== Synaptotagmin-4 (SYT4) in Arabidopsis thaliana ==

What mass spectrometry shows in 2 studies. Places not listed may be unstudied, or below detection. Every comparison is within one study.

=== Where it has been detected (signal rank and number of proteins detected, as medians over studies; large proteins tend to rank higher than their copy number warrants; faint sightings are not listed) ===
  seed  rank 5100 of 7800 (1 study)

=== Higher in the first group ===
  seeds of Arabidopsis thaliana accession Cvi-0 vs seeds of Arabidopsis thaliana accession Col-0 | Cvi-0 vs Col-0, imbibed seeds, monosomal fraction | 4-fold (n=3)
  seeds of Arabidopsis thaliana accession Cvi-0 vs seeds of Arabidopsis thaliana accession Col-0 | Cvi-0 vs Col-0, imbibed seeds, polysomal fraction | 3.3-fold (n=3)